Title: Transcription initiation factor IIB (gtf2b) in Danio rerio

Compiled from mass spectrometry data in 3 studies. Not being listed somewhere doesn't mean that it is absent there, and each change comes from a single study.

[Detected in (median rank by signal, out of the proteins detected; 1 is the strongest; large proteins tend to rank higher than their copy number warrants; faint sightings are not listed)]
- larva | no. 3400 of 6000 (1 study)
- larval trunk | no. 3500 of 5700 (1 study)
- PAC2 cells | no. 3700 of 6400 (1 study)

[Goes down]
- day 28 (late stationary phase) vs day 4 (early exponential phase) — zebrafish PAC2 embryonic cell line cultured cells — 1.7x (n=3)